## EOG090X0I21 – 40S ribosomal protein S15a, Daphnia magna

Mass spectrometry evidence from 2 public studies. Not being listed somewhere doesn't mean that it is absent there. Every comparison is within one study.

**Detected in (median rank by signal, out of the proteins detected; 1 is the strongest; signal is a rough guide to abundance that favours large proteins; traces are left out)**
  gut | #150 of 5000 (1 study)
  whole body | #210 of 4400 (1 study)
  whole organism | #160 of 2300 (1 study)